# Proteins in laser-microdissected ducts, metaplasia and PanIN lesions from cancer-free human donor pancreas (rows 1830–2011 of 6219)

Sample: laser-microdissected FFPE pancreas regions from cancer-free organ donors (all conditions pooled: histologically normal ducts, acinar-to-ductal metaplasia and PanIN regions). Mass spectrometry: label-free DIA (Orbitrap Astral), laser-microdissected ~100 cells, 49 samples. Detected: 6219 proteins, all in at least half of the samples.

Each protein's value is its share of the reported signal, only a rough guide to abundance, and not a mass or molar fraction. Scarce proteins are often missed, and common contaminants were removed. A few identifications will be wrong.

| rank | symbol | name | amount (ppm) | found in |
| --- | --- | --- | --- | --- |
| 1830 | PRKCD | Protein kinase C delta type | 77 | 49/49 |
| 1831 | JPT1 | Jupiter microtubule associated homolog 1 | 77 | 49/49 |
| 1832 | YES1 | Tyrosine-protein kinase Yes | 77 | 49/49 |
| 1833 | GPS1 | COP9 signalosome complex subunit 1 | 77 | 49/49 |
| 1834 | VAPA | Vesicle-associated membrane protein-associated protein A | 77 | 48/49 |
| 1835 | PPP1R12A | Protein phosphatase 1 regulatory subunit 12A | 77 | 49/49 |
| 1836 | ITPR3 | Inositol 1,4,5-trisphosphate-gated calcium channel ITPR3 | 77 | 49/49 |
| 1837 | ABCE1 | ATP-binding cassette sub-family E member 1 | 77 | 49/49 |
| 1838 | STAT1 | Signal transducer and activator of transcription 1-alpha/beta | 77 | 49/49 |
| 1839 | CRNKL1 | Crooked neck-like protein 1 | 77 | 49/49 |
| 1840 | PRPSAP1 | Phosphoribosyl pyrophosphate synthase-associated protein 1 | 77 | 49/49 |
| 1841 | TTC38 | Tetratricopeptide repeat protein 38 | 77 | 49/49 |
| 1842 | ATL3 | Atlastin-3 | 77 | 49/49 |
| 1843 | PPP4C | Serine/threonine-protein phosphatase 4 catalytic subunit | 77 | 49/49 |
| 1844 | WDR77 | Methylosome protein WDR77 | 77 | 49/49 |
| 1845 | SNAP23 | Synaptosomal-associated protein 23 | 77 | 49/49 |
| 1846 | ZNF185 | Zinc finger protein 185 | 76 | 48/49 |
| 1847 | PAPSS2 | Bifunctional 3'-phosphoadenosine 5'-phosphosulfate synthase 2 | 76 | 49/49 |
| 1848 | CLPP | ATP-dependent Clp protease proteolytic subunit, mitochondrial | 76 | 49/49 |
| 1849 | SF3B4 | Splicing factor 3B subunit 4 | 76 | 49/49 |
| 1850 | CTSS | Cathepsin S | 76 | 48/49 |
| 1851 | BZW1 | eIF5-mimic protein 2 | 76 | 49/49 |
| 1852 | PAPOLA | Poly(A) polymerase alpha | 76 | 49/49 |
| 1853 | RTCA | RNA 3'-terminal phosphate cyclase | 76 | 49/49 |
| 1854 | ADRA2A | Alpha-2A adrenergic receptor | 76 | 49/49 |
| 1855 | AGRN | Agrin | 76 | 49/49 |
| 1856 | NME1 | Nucleoside diphosphate kinase A | 76 | 49/49 |
| 1857 | ERICH5 | Glutamate-rich protein 5 | 76 | 49/49 |
| 1858 | PRPF4 | U4/U6 small nuclear ribonucleoprotein Prp4 | 76 | 49/49 |
| 1859 | LGALS9 | Galectin-9 | 76 | 49/49 |
| 1860 | EPB41L2 | Band 4.1-like protein 2 | 76 | 49/49 |
| 1861 | ACBD3 | Golgi resident protein GCP60 | 76 | 49/49 |
| 1862 | PLEKHA5 | Pleckstrin homology domain-containing family A member 5 | 76 | 49/49 |
| 1863 | ACSL1 | Long-chain-fatty-acid--CoA ligase 1 | 76 | 49/49 |
| 1864 | HMGB2 | High mobility group protein B2 | 76 | 49/49 |
| 1865 | HPCAL1 | Hippocalcin-like protein 1 | 76 | 49/49 |
| 1866 | EIPR1 | EARP and GARP complex-interacting protein 1 | 76 | 49/49 |
| 1867 | PTPA | Serine/threonine-protein phosphatase 2A activator | 76 | 49/49 |
| 1868 | OSGEP | tRNA N6-adenosine threonylcarbamoyltransferase | 76 | 49/49 |
| 1869 | CBX1 | Chromobox protein homolog 1 | 76 | 49/49 |
| 1870 | HNRNPLL | Heterogeneous nuclear ribonucleoprotein L-like | 75 | 49/49 |
| 1871 | MANF | Mesencephalic astrocyte-derived neurotrophic factor | 75 | 49/49 |
| 1872 | DOCK2 | Dedicator of cytokinesis protein 2 | 75 | 48/49 |
| 1873 | GLS | Glutaminase kidney isoform, mitochondrial | 75 | 47/49 |
| 1874 | AP3S1 | AP-3 complex subunit sigma-1 | 75 | 49/49 |
| 1875 | PNPT1 | Polyribonucleotide nucleotidyltransferase 1, mitochondrial | 75 | 49/49 |
| 1876 | PPM1A | Protein phosphatase 1A | 75 | 49/49 |
| 1877 | CORO1A | Coronin-1A | 75 | 47/49 |
| 1878 | SKIC8 | Superkiller complex protein 8 | 75 | 49/49 |
| 1879 | AACS | Acetoacetyl-CoA synthetase | 75 | 49/49 |
| 1880 | CIT | Citron Rho-interacting kinase | 75 | 39/49 |
| 1881 | CHAMP1 | Chromosome alignment-maintaining phosphoprotein 1 | 75 | 49/49 |
| 1882 | COPS5 | COP9 signalosome complex subunit 5 | 75 | 49/49 |
| 1883 | SACM1L | Phosphatidylinositol-3-phosphatase SAC1 | 75 | 49/49 |
| 1884 | VAC14 | Protein VAC14 homolog | 75 | 49/49 |
| 1885 | F9 | Coagulation factor IX | 74 | 45/49 |
| 1886 | CYBRD1 | Plasma membrane ascorbate-dependent reductase CYBRD1 | 74 | 45/49 |
| 1887 | EXOSC10 | Exosome complex component 10 | 74 | 49/49 |
| 1888 | LRG1 | Leucine-rich alpha-2-glycoprotein | 74 | 49/49 |
| 1889 | PLCB3 | 1-phosphatidylinositol 4,5-bisphosphate phosphodiesterase beta-3 | 74 | 49/49 |
| 1890 | TNS1 | Tensin-1 | 74 | 45/49 |
| 1891 | CYRIB | CYFIP-related Rac1 interactor B | 74 | 49/49 |
| 1892 | PFKP | ATP-dependent 6-phosphofructokinase, platelet type | 74 | 49/49 |
| 1893 | NDUFB5 | NADH dehydrogenase [ubiquinone] 1 beta subcomplex subunit 5, mitochondrial | 74 | 49/49 |
| 1894 | EPPK1 | Epiplakin | 74 | 49/49 |
| 1895 | EHD4 | EH domain-containing protein 4 | 74 | 49/49 |
| 1896 | SLC9A1 | Sodium/hydrogen exchanger 1 | 74 | 47/49 |
| 1897 | FGD4 | FYVE, RhoGEF and PH domain-containing protein 4 | 74 | 49/49 |
| 1898 | IGKV3-15 | Immunoglobulin kappa variable 3-15 | 74 | 46/49 |
| 1899 | ALDH16A1 | Aldehyde dehydrogenase family 16 member A1 | 74 | 49/49 |
| 1900 | PPIH | Peptidyl-prolyl cis-trans isomerase H | 74 | 49/49 |
| 1901 | ATAD3A | ATPase family AAA domain-containing protein 3A | 73 | 49/49 |
| 1902 | LYN | Tyrosine-protein kinase Lyn | 73 | 49/49 |
| 1903 | BZW2 | eIF5-mimic protein 1 | 73 | 49/49 |
| 1904 | LPCAT2 | Lysophosphatidylcholine acyltransferase 2 | 73 | 49/49 |
| 1905 | MYO7B | Unconventional myosin-VIIb | 73 | 37/49 |
| 1906 | DBNL | Drebrin-like protein | 73 | 49/49 |
| 1907 | SUGT1 | Protein SGT1 homolog | 73 | 49/49 |
| 1908 | M6PR | Cation-dependent mannose-6-phosphate receptor | 73 | 48/49 |
| 1909 | EIF4G2 | Eukaryotic translation initiation factor 4 gamma 2 | 73 | 49/49 |
| 1910 | CBX5 | Chromobox protein homolog 5 | 73 | 49/49 |
| 1911 | WDPCP | WD repeat-containing and planar cell polarity effector protein fritz homolog | 73 | 47/49 |
| 1912 | AP3M1 | AP-3 complex subunit mu-1 | 73 | 49/49 |
| 1913 | UBA3 | NEDD8-activating enzyme E1 catalytic subunit | 73 | 49/49 |
| 1914 | DNAJA2 | DnaJ homolog subfamily A member 2 | 73 | 49/49 |
| 1915 | GATD1 | Glutamine amidotransferase-like class 1 domain-containing protein 1 | 73 | 49/49 |
| 1916 | SHTN1 | Shootin-1 | 73 | 49/49 |
| 1917 | SRP9 | Signal recognition particle 9 kDa protein | 73 | 49/49 |
| 1918 | SRP68 | Signal recognition particle subunit SRP68 | 73 | 49/49 |
| 1919 | GSTZ1 | Maleylacetoacetate isomerase | 73 | 49/49 |
| 1920 | RNMT | mRNA cap guanine-N(7) methyltransferase | 73 | 48/49 |
| 1921 | MINK1 | Misshapen-like kinase 1 | 73 | 49/49 |
| 1922 | GATA6 | Transcription factor GATA-6 | 73 | 49/49 |
| 1923 | CHTOP | Chromatin target of PRMT1 protein | 73 | 49/49 |
| 1924 | GCHFR | GTP cyclohydrolase 1 feedback regulatory protein | 73 | 48/49 |
| 1925 | IDE | Insulin-degrading enzyme | 73 | 49/49 |
| 1926 | PARP4 | Protein mono-ADP-ribosyltransferase PARP4 | 73 | 49/49 |
| 1927 | SIAE | Sialate O-acetylesterase | 73 | 49/49 |
| 1928 | RBM12 | RNA-binding protein 12 | 72 | 49/49 |
| 1929 | ZRANB2 | Zinc finger Ran-binding domain-containing protein 2 | 72 | 49/49 |
| 1930 | MAN1A1 | Mannosyl-oligosaccharide 1,2-alpha-mannosidase IA | 72 | 49/49 |
| 1931 | RAB4A | Ras-related protein Rab-4A | 72 | 49/49 |
| 1932 | CNPY2 | Protein canopy homolog 2 | 72 | 49/49 |
| 1933 | GOLGA3 | Golgin subfamily A member 3 | 72 | 49/49 |
| 1934 | TIMM8A | Mitochondrial import inner membrane translocase subunit Tim8 A | 72 | 49/49 |
| 1935 | NUBPL | Iron-sulfur cluster transfer protein NUBPL | 72 | 49/49 |
| 1936 | VAMP8 | Vesicle-associated membrane protein 8 | 72 | 48/49 |
| 1937 | H2AC4/H2AC25/H2AC6 | Histone H2A type 1-B/E | 72 | 49/49 |
| 1938 | HDGFL2 | Hepatoma-derived growth factor-related protein 2 | 72 | 49/49 |
| 1939 | CSDE1 | Cold shock domain-containing protein E1 | 72 | 49/49 |
| 1940 | CCDC47 | PAT complex subunit CCDC47 | 72 | 49/49 |
| 1941 | DGLUCY | D-glutamate cyclase, mitochondrial | 72 | 49/49 |
| 1942 | SEC24A | Protein transport protein Sec24A | 72 | 49/49 |
| 1943 | SAE1 | SUMO-activating enzyme subunit 1 | 72 | 49/49 |
| 1944 | PPME1 | Protein phosphatase methylesterase 1 | 72 | 49/49 |
| 1945 | EXOC4 | Exocyst complex component 4 | 72 | 49/49 |
| 1946 | DNAJC9 | DnaJ homolog subfamily C member 9 | 72 | 49/49 |
| 1947 | NDUFS4 | NADH dehydrogenase [ubiquinone] iron-sulfur protein 4, mitochondrial | 72 | 49/49 |
| 1948 | RPIA | Ribose-5-phosphate isomerase | 72 | 47/49 |
| 1949 | SMARCB1 | SWI/SNF-related matrix-associated actin-dependent regulator of chromatin subfamily B member 1 | 72 | 49/49 |
| 1950 | PSMB5 | Proteasome subunit beta type-5 | 72 | 49/49 |
| 1951 | RBM10 | RNA-binding protein 10 | 72 | 49/49 |
| 1952 | GIPC1 | PDZ domain-containing protein GIPC1 | 72 | 49/49 |
| 1953 | THYN1 | Thymocyte nuclear protein 1 | 72 | 49/49 |
| 1954 | PHGDH | D-3-phosphoglycerate dehydrogenase | 72 | 47/49 |
| 1955 | GCA | Grancalcin | 72 | 49/49 |
| 1956 | PRKCA | Protein kinase C alpha type | 72 | 49/49 |
| 1957 | HLA-DRB1 | HLA class II histocompatibility antigen, DRB1 beta chain | 72 | 45/49 |
| 1958 | SLC25A4 | ADP/ATP translocase 1 | 72 | 49/49 |
| 1959 | MPDU1 | Mannose-P-dolichol utilization defect 1 protein | 72 | 49/49 |
| 1960 | SERPINB8 | Serpin B8 | 71 | 49/49 |
| 1961 | PRXL2A | Peroxiredoxin-like 2A | 71 | 49/49 |
| 1962 | ARHGEF1 | Rho guanine nucleotide exchange factor 1 | 71 | 49/49 |
| 1963 | ACSF2 | Medium-chain acyl-CoA ligase ACSF2, mitochondrial | 71 | 49/49 |
| 1964 | ZEB1 | Zinc finger E-box-binding homeobox 1 | 71 | 41/49 |
| 1965 | FAM83H | Protein FAM83H | 71 | 49/49 |
| 1966 | PSMD7 | 26S proteasome non-ATPase regulatory subunit 7 | 71 | 49/49 |
| 1967 | OPA1 | Dynamin-like GTPase OPA1, mitochondrial | 71 | 49/49 |
| 1968 | GBE1 | 1,4-alpha-glucan-branching enzyme | 71 | 49/49 |
| 1969 | ASPH | Aspartyl/asparaginyl beta-hydroxylase | 71 | 49/49 |
| 1970 | ANKRD22 | Ankyrin repeat domain-containing protein 22 | 71 | 33/49 |
| 1971 | BTD | Biotinidase | 71 | 49/49 |
| 1972 | DENR | Density-regulated protein | 71 | 49/49 |
| 1973 | RP2 | Protein XRP2 | 71 | 49/49 |
| 1974 | ALG1 | Chitobiosyldiphosphodolichol beta-mannosyltransferase | 71 | 48/49 |
| 1975 | PCNP | PEST proteolytic signal-containing nuclear protein | 71 | 49/49 |
| 1976 | SDAD1 | Protein SDA1 homolog | 71 | 47/49 |
| 1977 | UBAP2L | Ubiquitin-associated protein 2-like | 71 | 49/49 |
| 1978 | TIMM13 | Mitochondrial import inner membrane translocase subunit Tim13 | 71 | 49/49 |
| 1979 | DCAF13 | DDB1- and CUL4-associated factor 13 | 71 | 40/49 |
| 1980 | OFD1 | Centriole and centriolar satellite protein OFD1 | 70 | 47/49 |
| 1981 | CRAT | Carnitine O-acetyltransferase | 70 | 49/49 |
| 1982 | PRKG1 | cGMP-dependent protein kinase 1 | 70 | 49/49 |
| 1983 | NSUN7 | Putative methyltransferase NSUN7 | 70 | 47/49 |
| 1984 | PTPN23 | Tyrosine-protein phosphatase non-receptor type 23 | 70 | 49/49 |
| 1985 | PSMF1 | Proteasome inhibitor PI31 subunit | 70 | 47/49 |
| 1986 | RPL10 | Large ribosomal subunit protein uL16 | 70 | 47/49 |
| 1987 | ACTL6A | Actin-like protein 6A | 70 | 49/49 |
| 1988 | MAN2A1 | Alpha-mannosidase 2 | 70 | 49/49 |
| 1989 | SERPINH1 | Serpin H1 | 70 | 49/49 |
| 1990 | ACAD8 | Isobutyryl-CoA dehydrogenase, mitochondrial | 70 | 49/49 |
| 1991 | NLRX1 | NLR family member X1 | 70 | 49/49 |
| 1992 | FADD | FAS-associated death domain protein | 70 | 47/49 |
| 1993 | FIP1L1 | Pre-mRNA 3'-end-processing factor FIP1 | 70 | 49/49 |
| 1994 | STIM1 | Stromal interaction molecule 1 | 70 | 49/49 |
| 1995 | VAMP5 | Vesicle-associated membrane protein 5 | 70 | 28/49 |
| 1996 | UFD1 | Ubiquitin recognition factor in ER-associated degradation protein 1 | 70 | 49/49 |
| 1997 | POLD1 | DNA polymerase delta catalytic subunit | 70 | 49/49 |
| 1998 | CASP1 | Caspase-1 | 70 | 49/49 |
| 1999 | VPS4A | Vacuolar protein sorting-associated protein 4A | 70 | 49/49 |
| 2000 | CREB1 | Cyclic AMP-responsive element-binding protein 1 | 70 | 49/49 |
| 2001 | OPLAH | 5-oxoprolinase | 69 | 49/49 |
| 2002 | PTRHD1 | Putative peptidyl-tRNA hydrolase PTRHD1 | 69 | 49/49 |
| 2003 | CTSC | Dipeptidyl peptidase 1 | 69 | 49/49 |
| 2004 | NOMO1 | BOS complex subunit NOMO1 | 69 | 49/49 |
| 2005 | ZNF512 | Zinc finger protein 512 | 69 | 49/49 |
| 2006 | NOC3L | Nucleolar complex protein 3 homolog | 69 | 47/49 |
| 2007 | LNPK | Endoplasmic reticulum junction formation protein lunapark | 69 | 49/49 |
| 2008 | ALG2 | Alpha-1,3/1,6-mannosyltransferase ALG2 | 69 | 49/49 |
| 2009 | PRKAR1A | cAMP-dependent protein kinase type I-alpha regulatory subunit | 69 | 49/49 |
| 2010 | PON2 | Serum paraoxonase/arylesterase 2 | 69 | 48/49 |
| 2011 | TBCB | Tubulin-folding cofactor B | 69 | 49/49 |